CPK9, Calcium-dependent protein kinase 9, Arabidopsis thaliana

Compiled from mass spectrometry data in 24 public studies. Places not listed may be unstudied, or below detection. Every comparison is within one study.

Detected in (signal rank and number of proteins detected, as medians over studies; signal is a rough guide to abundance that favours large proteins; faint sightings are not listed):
leaf epidermis  no. 1400 of 3700 (1 study)
root  no. 1900 of 5700 (6 studies, 1200 to 2900)
leaf epidermis (Arabidopsis thaliana with Fusarium graminearum)  no. 1800 of 3600 (1 study)
shoot  no. 2800 of 5200 (4 studies, 2000 to 3200)
seedling  no. 3000 of 5800 (7 studies, 1900 to 4200)
whole plant  no. 2800 of 4800 (4 studies, 2200 to 5700)

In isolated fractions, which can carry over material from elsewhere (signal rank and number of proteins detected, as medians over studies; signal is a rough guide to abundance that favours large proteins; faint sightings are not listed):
root, plasma membrane  no. 250 of 4800 (1 study)
cultured cells, clathrin-coated vesicles  no. 440 of 3400 (1 study)

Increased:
seedlings of Arabidopsis thaliana Col-0 | gun1-101 clpc1 double mutant (20 days) vs wild type (11 days) | quantified only in gun1 clpc1 double (n=3)
Arabidopsis thaliana Col-0 plants | nitrogen starvation vs control with nitrogen | 2.2x (n=4)

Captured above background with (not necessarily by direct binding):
streptavidin pull-downs from biotin-treated rhm1-1 mutant seedlings expressing TurboID-YFP-LTI6b vs streptavidin pull-downs from biotin-treated rhm1-1 mutant seedlings without TurboID construct | TurboID-YFP-LTI6b pull-down vs untagged rhm1-1 background | 5x (n=3)
streptavidin pull-downs from 7-day-old Arabidopsis thaliana seedlings expressing TurboID-Venus-ROP6 vs streptavidin pull-downs from 7-day-old Arabidopsis thaliana seedlings expressing TurboID-YFP | TurboID-ROP6 pull-down vs TurboID-YFP alone, both mock-treated | 5.5x (n=3)
miniTurbo proximity-labelling pull-downs from Arabidopsis thaliana seedlings | NRL5 P335L-miniTurbo pull-down vs promoter-only YFP-miniTurbo, both on control plates | 3.2x (n=6)